Evolved formatotrophic Escherichia coli K4Me1 versus K4e during mevalonate production (1 to 221 of 442)

K4Me1 is a clone isolated after a short adaptive evolution on formate of a strain that relies on a plasmid-borne molybdenum-dependent formate dehydrogenase from Cupriavidus necator. It carries a lac operator mutation on that plasmid and a point mutation in rpoC, the RNA polymerase β′ subunit. Here it is compared with K4e, which uses a Pseudomonas NAD-dependent formate dehydrogenase, with both strains producing mevalonate from formate after 0.5 mM IPTG induction.

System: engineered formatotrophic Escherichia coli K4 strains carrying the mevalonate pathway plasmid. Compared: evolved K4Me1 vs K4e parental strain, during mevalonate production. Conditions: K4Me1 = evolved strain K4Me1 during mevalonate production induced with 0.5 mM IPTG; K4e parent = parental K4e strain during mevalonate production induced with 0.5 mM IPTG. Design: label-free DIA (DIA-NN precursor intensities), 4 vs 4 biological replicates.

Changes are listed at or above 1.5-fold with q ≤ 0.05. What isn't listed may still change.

Of 1320 proteins compared, 221 were higher and 221 lower in “K4Me1” than in “K4e parent”.

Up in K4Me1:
fdsA Formate dehydrogenase [DSIGGIVSSR] — 240×
hmp Flavohemoprotein [EAEIYNENASK] — 25×
malK Maltose/maltodextrin import ATP-binding protein MalK [VNQVAEVLQLAHLLDR] — 25×
rspB Starvation-sensing protein RspB [FPIVIDWLSK] — 20×
lon Lon protease [TVLIPFENKR] — 18×
cirA Colicin I receptor [VENKNPGNSSPITSESNTVDGK] — 14×
malM Maltose operon periplasmic protein [GVGNSIPDIPDPVAR] — 13×
proV Glycine betaine/L-proline transport ATP-binding protein ProV [LLQDEDREYGYVIER] — 13×
ibpB Small heat shock protein IbpB [ITLALAGFR] — 13×
fdsB NAD-dependent formate dehydrogenase beta subunit [AVQVGGPLGAYLPESR] — 11×
malE Maltose-binding periplasmic protein [FPQVAATGDGPDIIFWAHDR] — 9.5×
rspA Starvation-sensing protein RspA [ITTEDGITGLGDATLNGR] — 8.8×
putA Bifunctional protein PutA [AALTQPLNALR] — 7.7×
fadE Acyl-coenzyme A dehydrogenase [LGDILSQLYLASAVLK] — 7.5×
ydeN Uncharacterized sulfatase YdeN [PNIIVLTMDDLGYGQLPFDKGSFDPK] — 7.3×
lamB Maltoporin [NLIEWLPGSTIWAGK] — 6.7×
ytfJ Uncharacterized protein YtfJ [VPPIGITDR] — 6.2×
lacI Lactose operon repressor [ALADSLMQLAR] — 6.1×
nagB Glucosamine-6-phosphate deaminase [LIPLTTAEQVGK] — 5.9×
exbB Biopolymer transport protein ExbB [SLNQANDIAADFGSK] — 5.6×
nagE PTS system N-acetylglucosamine-specific EIICBA component [LVEEGAQVSAGQPILEMDLDYLNANAR] — 5.2×
mukB Chromosome partition protein MukB [IASLSDSVSNAR] — 4.9×
fepA Ferrienterobactin receptor [TNFSLTGPLGDEFSFR] — 4.9×
dnaG DNA primase [LSTLALPLISQVPGETLR] — 4.6×
ybdH Uncharacterized oxidoreductase YbdH [LPPAFGLPGAK] — 4.5×
proX Glycine betaine-binding periplasmic protein [LFAIMQLPVADINAQNAIMHDGK] — 4.2×
pspB Phage shock protein B [IQALESILDAEHPNWR] — 4.2×
hisH Imidazole glycerol phosphate synthase subunit HisH [MTDFGLPLPHMGWNR] — 4.1×
fadB Fatty acid oxidation complex subunit alpha [MPLVEIIR] — 4×
ggt Gamma-glutamyltranspeptidase [DGFIVNDALADDLK] — 3.8×
fadH 2,4-dienoyl-CoA reductase [VLSYLDVLR] — 3.7×
dnaA Chromosomal replication initiator protein DnaA [VIANANFTGR] — 3.7×
uhpA Transcriptional regulatory protein UhpA [MITVALIDDHLIVR] — 3.7×
ompF Outer membrane protein F [YDANNIYLAANYGETR] — 3.6×
glpD Aerobic glycerol-3-phosphate dehydrogenase [DDIVWTYSGVR] — 3.5×
fiu Catecholate siderophore receptor Fiu [LLLTAALFR] — 3.5×
acrA Multidrug efflux pump subunit AcrA [AIFPNPDHTLLPGMFVR] — 3.5×
plsC 1-acyl-sn-glycerol-3-phosphate acyltransferase [LAPLFGLK] — 3.4×
pldA Phospholipase A1 [GILGPNSVLGASYTQK] — 3.4×
aslA Arylsulfatase [VPTFVYWK] — 3.4×
metR HTH-type transcriptional regulator MetR [ITPEDLASETLLIYPVQR] — 3.4×
acrB Multidrug efflux pump subunit AcrB [MLPDDIGDWYVR] — 3.3×
parC DNA topoisomerase 4 subunit A [SNQPVVFVDSTGR] — 3.3×
btuB Vitamin B12 transporter BtuB [MGGVSLWDLAVAYPVTSHLTVR] — 3.1×
hisB Histidine biosynthesis bifunctional protein HisB [LAFEPGVIPELLK] — 3.1×
coaA Pantothenate kinase [DSVPMTLSEDEIAR] — 3.1×
ilvE Branched-chain-amino-acid aminotransferase [AGGNYLSSLLVGSEAR] — 3.1×
flu Antigen 43 [AFSIGGGQADALMLEK] — 3.1×
hisF Imidazole glycerol phosphate synthase subunit HisF [ISINSPALADPTLITR] — 3×
metF 5,10-methylenetetrahydrofolate reductase [AITQFFFDVESYLR] — 3×
ugpB sn-glycerol-3-phosphate-binding periplasmic protein UgpB [QMLNKPPLPFTK] — 3×
glpK Glycerol kinase [MLEVLDIPR] — 3×
ligA DNA ligase [GEVFLPQAGFEK] — 3×
bamD Outer membrane protein assembly factor BamD [DALPLMENAYR] — 2.9×
gcvA Glycine cleavage system transcriptional activator [LPPLNALR] — 2.9×
yncE Uncharacterized protein YncE [VAAPESLAVLFNPAR] — 2.9×
cysB HTH-type transcriptional regulator CysB [HLTQVTPAGQEIIR] — 2.9×
oxyR Hydrogen peroxide-inducible genes activator [DLEYLVALAEHR] — 2.8×
ydcT Uncharacterized ABC transporter ATP-binding protein YdcT [IEQVDSPR] — 2.8×
yqcC Uncharacterized protein YqcC [LQLQALEALLR] — 2.8×
clpA ATP-dependent Clp protease ATP-binding subunit ClpA [TVNVADIESVVAR] — 2.8×
ybjD Uncharacterized protein YbjD [RMGIEWHVLVDGDEAGK] — 2.8×
ydcS Putative ABC transporter periplasmic-binding protein YdcS [LDIIAWPGYIER] — 2.8×
actP Cation/acetate symporter ActP [SQTGFGVEQGR] — 2.7×
uxuB D-mannonate oxidoreductase [VAVLGLAQAR] — 2.7×
prpD 2-methylcitrate dehydratase [EEILNAVSLAWVDGQSLR] — 2.7×
fruB Multiphosphoryl transfer protein [EQQTSTFLGNGIAIPHGTTDTR] — 2.7×
metI D-methionine transport system permease protein MetI [MVENALLEIPTGLIEASR] — 2.7×
pheS Phenylalanine--tRNA ligase alpha subunit [FRPSYFPFTEPSAEVDVMGK] — 2.6×
ilvD Dihydroxy-acid dehydratase [GIQLQVSDAELAAR] — 2.6×
lsrK Autoinducer 2 kinase LsrK [DWKPALLDMAGLR] — 2.6×
hisC Histidinol-phosphate aminotransferase [STVTITDLAR] — 2.6×
yajI Uncharacterized lipoprotein YajI [GISVDQLGFVR] — 2.6×
bglX Periplasmic beta-glucosidase [LPMSFPR] — 2.6×
oppD Oligopeptide transport ATP-binding protein OppD [AGETLGIVGESGSGK] — 2.6×
ynfB UPF0482 protein YnfB [LVIESGDSAQSR] — 2.6×
metQ D-methionine-binding lipoprotein MetQ [IVELEAPQLPR] — 2.6×
gltD Glutamate synthase [IIAPEGSDNAFQTSNPK] — 2.6×
iscR HTH-type transcriptional regulator IscR [QGISLSYLEQLFSR] — 2.5×
manZ Mannose permease IID component [SNLFQGSWNFER] — 2.5×
rihC Non-specific ribonucleoside hydrolase RihC [NALQLLHFWNAEIPLAQGAAVPLVR] — 2.5×
ampE Protein AmpE [LQSGIDAVLHVLDWVPVR] — 2.5×
cpdB 2',3'-cyclic-nucleotide 2'-phosphodiesterase/3'-nucleotidase [IGYIGVVPPQIMGWDK] — 2.5×
malP Maltodextrin phosphorylase [LIPAADISEQISTAGK] — 2.5×
ilvN Acetolactate synthase isozyme 1 small subunit [LEQMISQIDKLEDVVK] — 2.5×
hisA 1-(5-phosphoribosyl)-5-[(5-phosphoribosylamino)methylideneamino] imidazole-4-carboxamide isomerase [MIIPALDLIDGTVVR] — 2.5×
pspA Phage shock protein A [FADIVNANINALLEK] — 2.4×
yjcH Inner membrane protein YjcH [LNNEVLHEVQAS] — 2.4×
nusA Transcription termination/antitermination protein NusA [VQAVSTELGGER] — 2.4×
galU UTP--glucose-1-phosphate uridylyltransferase [ADVAPSNLAIVGR] — 2.4×
yecS Inner membrane amino-acid ABC transporter permease protein YecS [VALPPLSNSFISLVK] — 2.4×
deaD ATP-dependent RNA helicase DeaD [TLIVPPDAPMRPK] — 2.4×
thrA Bifunctional aspartokinase/homoserine dehydrogenase 1 [LAIISVVGDGMR] — 2.3×
thiF Sulfur carrier protein ThiS adenylyltransferase [LTQLNPDIQLTALQQR] — 2.3×
gltB Glutamate synthase [DLLAITPGENAVNIADVEPASELFK] — 2.3×
moaC Cyclic pyranopterin monophosphate synthase accessory protein [VEVNLQAEPEHNR] — 2.3×
pyrB Aspartate carbamoyltransferase catalytic chain [HIISINDLSR] — 2.3×
prpB Methylisocitrate lyase [SAHVAMALYPLSAFR] — 2.3×
lsrB Autoinducer 2-binding protein LsrB [EFGLWDVVQQGK] — 2.3×
mtlA PTS system mannitol-specific EIICBA component [LGAENIFLGR] — 2.3×
mgtA Magnesium-transporting ATPase, P-type 1 [IDEIPFDFER] — 2.2×
cycA D-serine/D-alanine/glycine transporter [VVADDQAPAEQSLR] — 2.2×
ytfQ ABC transporter periplasmic-binding protein YtfQ [DAEIPVFLLDR] — 2.2×
pheT Phenylalanine--tRNA ligase beta subunit [SLAISLILQDTSR] — 2.2×

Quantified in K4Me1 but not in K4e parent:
fdsG NAD-dependent formate dehydrogenase gamma subunit [IAAIVAAR] — 4/4 replicates
fdhD Sulfur carrier protein FdhD [ASDVYDIEIDTR] — 4/4 replicates
fdsD NAD-dependent formate dehydrogenase delta subunit [ALLGHVDAEAGSGLLDIVR] — 4/4 replicates
malZ Maltodextrin glucosidase [MLNAWHLPVPPFVK] — 4/4 replicates

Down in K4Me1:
gadA Glutamate decarboxylase alpha [AISTIAESK] — 27×
slp Outer membrane protein slp [SFVAVHNQPGLYVGQQAR] — 24×
gadB Glutamate decarboxylase beta [LKDGEDPGYTLYDLSER] — 18×
lacA Galactoside O-acetyltransferase [LFTDMCEGLPEKR] — 18×
mdtE Multidrug resistance protein MdtE [AIGDQWVVTSGLQAGDR] — 17×
hdeB Acid stress chaperone HdeB [AMTPVAWWMLHEETVYK] — 15×
ymjA Uncharacterized protein YmjA [TPLAHYFQLLLTR] — 15×
aidB Putative acyl-CoA dehydrogenase AidB [LSEQIQNDLLLR] — 12×
gadC Probable glutamate/gamma-aminobutyrate antiporter [ANTGVTLEPINSQNAPK] — 9.7×
cbpA Curved DNA-binding protein [IPAGVGNGQR] — 8.2×
lacY Lactose permease [LALELFR] — 7.9×
rsmJ Ribosomal RNA small subunit methyltransferase J [NPVVAALLDDGLAR] — 6.5×
rmf Ribosome modulation factor [GYQAGIAGR] — 6.4×
ycgB Uncharacterized protein YcgB [SWTDASSIVDYLIFAR] — 5.8×
hdeA Acid stress chaperone HdeA [VKGEWDK] — 5.7×
cca Multifunctional CCA protein [LFDSIDAWR] — 5.6×
cspA Cold shock protein CspA [VSFTIESGAK] — 5.5×
hinT HIT-like protein HinT [IAEQEGIAEDGYR] — 5.2×
yciN Protein YciN [EHEDTLAGIEATGVTQR] — 4.9×
purE N5-carboxyaminoimidazole ribonucleotide mutase [AGAANAALLAAQILATHDK] — 4.8×
gatD Galactitol-1-phosphate 5-dehydrogenase [SVVNDTDGIVR] — 4.6×
yjbR Uncharacterized protein YjbR [TSPELAELLR] — 4.3×
purF Amidophosphoribosyltransferase [FPNVYGIDMPSATELIAHGR] — 4.2×
folM Dihydrofolate reductase FolM [TQPLPILITGGGR] — 4.2×
corC Magnesium and cobalt efflux protein CorC [IPDDSPQPK] — 4.2×
rapA RNA polymerase-associated protein RapA [VEWLMGYLTSHR] — 4.1×
rpmD 50S ribosomal protein L30 [ATLLGLGLR] — 4.1×
msyB Acidic protein MsyB [AAADEWDER] — 4×
yccJ Uncharacterized protein YccJ [IWEEGSDEVLVK] — 4×
clpB Chaperone protein ClpB [VFVAEPSVEDTIAILR] — 4×
yebV Uncharacterized protein YebV [IGAFEIDDGELHGESPGDR] — 3.9×
sodB Superoxide dismutase [SFELPALPYAK] — 3.8×
adhP Alcohol dehydrogenase, propanol-preferring [VVAVGLPPESMSLDIPR] — 3.8×
lacZ Beta-galactosidase [LPSEFDLSAFLR] — 3.7×
def Peptide deformylase [SVLQVLHIPDER] — 3.7×
yiiS UPF0381 protein YiiS [EEAESFMTK] — 3.7×
grxB Glutaredoxin-2 [LIVKPNAVNGELSEDDIQLFPLLR] — 3.6×
yjbJ UPF0337 protein YjbJ [EVVDWETR] — 3.5×
otsB Trehalose-6-phosphate phosphatase [TEPLTETPELSAK] — 3.5×
yccU Uncharacterized protein YccU [DAGLNVVMDR] — 3.5×
pitA Low-affinity inorganic phosphate transporter 1 [MPGVSADDQR] — 3.5×
crl Sigma factor-binding protein Crl [FTALGPYIR] — 3.3×
phnA Protein PhnA [DANGNLLADGDSVTIIK] — 3.3×
potA Spermidine/putrescine import ATP-binding protein PotA [LLLLDESLSALDYK] — 3.3×
artI Putative ABC transporter arginine-binding protein 2 [QVLFTTPYYDNSALFVGQQGK] — 3.3×
ycaC Uncharacterized protein YcaC [NNVLALGDLAK] — 3.2×
treF Cytoplasmic trehalase [MDPLDILIR] — 3.1×
rlmL Ribosomal RNA large subunit methyltransferase K/L [LDSEPALIALHSLLGR] — 3.1×
purM Phosphoribosylformylglycinamidine cyclo-ligase [YREPVLVSGTDGVGTK] — 3×
dnaK Chaperone protein DnaK [VALQDAGLSVSDIDDVILVGGQTR] — 3×
cfa Cyclopropane-fatty-acyl-phospholipid synthase [IVSVGMFEHVGPK] — 3×
yjdC HTH-type transcriptional regulator YjdC [VDYPLDELRR] — 2.9×
kdsD Arabinose 5-phosphate isomerase KdsD [VRPGILAVEALNLMQSR] — 2.9×
yjgA UPF0307 protein YjgA [QIFQYLR] — 2.8×
rpmG 50S ribosomal protein L33 [LVSSAGTGHFYTTTK] — 2.8×
yahK Aldehyde reductase YahK [QPLEPMDITR] — 2.8×
hpf Ribosome hibernation promoting factor [MQLNITGNNVEITEALR] — 2.8×
nnr Bifunctional NAD(P)H-hydrate repair enzyme Nnr [LVIIGGDHGTAGAIR] — 2.8×
yafV Hydrolase YafV [IDAELSMAALR] — 2.7×
uspD Universal stress protein D [MSADLLIVPFIDK] — 2.6×
hflD High frequency lysogenization protein HflD [VGLETLLGVLNASSR] — 2.6×
dkgB 2,5-diketo-D-gluconic acid reductase B [EIGISNFTIPLMEK] — 2.6×
grxC Glutaredoxin-3 [GGLDPLLK] — 2.6×
ybdR Uncharacterized zinc-type alcohol dehydrogenase-like protein YbdR [VILVPGAQSAEAAQK] — 2.6×
zapD Cell division protein ZapD [MQTQVLFEHPLNEK] — 2.6×
aspA Aspartate ammonia-lyase [GLLTEAELDDIFSVQNLMHPAYK] — 2.6×
yhjG Uncharacterized protein YhjG [ADLEIFVDPLGKPLPFSEVTGSK] — 2.5×
yeaK Uncharacterized protein YeaK [LVADPLLFER] — 2.5×
cmk Cytidylate kinase [TQEVANAASQVAAFPR] — 2.5×
ygiW Protein YgiW [SLRDDTWVTLR] — 2.5×
yhhA Uncharacterized protein YhhA [NPDSSLNQQHMLPER] — 2.5×
hslU ATP-dependent protease ATPase subunit HslU [ILDVLIPPAK] — 2.5×
gsiB Glutathione-binding protein GsiB [TEAIDPTTVK] — 2.5×
tolQ Protein TolQ [ANSHAPEAVVEGASR] — 2.4×
gcvH Glycine cleavage system H protein [SNVPAELK] — 2.4×
dps DNA protection during starvation protein [TALIDHLDTMAER] — 2.4×
gor Glutathione reductase [FNWETLIASR] — 2.4×
purK N5-carboxyaminoimidazole ribonucleotide synthase [LHLPTAPWQLLAER] — 2.4×
lsrF Uncharacterized aldolase LsrF [YFSLATR] — 2.4×
uspA Universal stress protein A [HILIAVDLSPESK] — 2.4×
hslV ATP-dependent protease subunit HslV [ALLENTELSAR] — 2.4×
codA Cytosine deaminase [LGADVVGAIPHFEFTR] — 2.3×
raiA Ribosome-associated inhibitor A [QMEITPAIR] — 2.3×
rpmE 50S ribosomal protein L31 [FNIPGSK] — 2.3×
deoC Deoxyribose-phosphate aldolase [IATVTNFPHGNDDIDIALAETR] — 2.3×
ycjF UPF0283 membrane protein YcjF [IDFDGPLEVDQNPK] — 2.3×
folA Dihydrofolate reductase [NIILSSQPGTDDR] — 2.2×
rlmJ Ribosomal RNA large subunit methyltransferase J [EQDSLQLTELHPSDYPLLR] — 2.2×
tsaC Threonylcarbamoyl-AMP synthase [WPGPVTFVFPAPATTPR] — 2.2×
prlC Oligopeptidase A [LVAVVPSPSWGR] — 2.2×
talA Transaldolase A [ACAEAGVFLISPFVGR] — 2.2×
dmlA D-malate dehydrogenase [decarboxylating] [QPGDIDFYVVR] — 2.2×
groS 10 kDa chaperonin [VGDIVIFNDGYGVK] — 2.2×
ghrB Glyoxylate/hydroxypyruvate reductase B [ALPDDLLQR] — 2.1×
gatA Galactitol-specific phosphotransferase enzyme IIA component [GVVHDTWPQALIAR] — 2.1×
cspC Cold shock-like protein CspC [GFGFITPADGSK] — 2.1×
htpG Chaperone protein HtpG [VFIMDDAEQFMPNYLR] — 2.1×
yibT Uncharacterized protein YibT [AVDFMASSQAFR] — 2.1×
pncB Nicotinate phosphoribosyltransferase [LVDFSALTAGLDMSR] — 2.1×
nfnB Oxygen-insensitive NAD(P)H nitroreductase [LVVDQEDADGR] — 2.1×
aroB 3-dehydroquinate synthase [LILPLAIGK] — 2.1×
yihI Der GTPase-activating protein YihI [TPIPLGVTEK] — 2.1×
ybeD UPF0250 protein YbeD [LNELLEFPTPFTYK] — 2.1×
grcA Autonomous glycyl radical cofactor [FNSLTPEQQR] — 2.1×

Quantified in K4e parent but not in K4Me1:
ulaD 3-keto-L-gulonate-6-phosphate decarboxylase UlaD [DAQAAGVAWGEADITAIKR] — 4/4 replicates
ulaE L-ribulose-5-phosphate 3-epimerase UlaE [AIQFAQDVGIR] — 4/4 replicates
EILECFFEGRPIR Formate dehydrogenase — 4/4 replicates
YLESNGHTLVVTSDK Formate dehydrogenase — 4/4 replicates
mdtF Multidrug resistance protein MdtF [YNGIPSMEILGEAAAGK] — 4/4 replicates
ybeY Endoribonuclease YbeY [VVDTAESHSLNLTYR] — 4/4 replicates
KYLESNGHTLVVTSDK Formate dehydrogenase — 4/4 replicates
rsfS Ribosomal silencing factor RsfS [HVMSIADHVVQESR] — 4/4 replicates
ymdF Uncharacterized protein YmdF [GGSGNFAEDR] — 4/4 replicates

Besides the exchange of formate dehydrogenases, acid-resistance proteins (GadA, GadB, GadC, HdeA, HdeB) fall 6- to 27-fold. Maltose-system proteins (MalK, MalE, MalM, LamB) rise, as do the starvation-sensing proteins RspA and RspB. Because an rpoC mutation can shift transcription globally and the strains grow at different rates, many changes need not stem from the enzyme itself.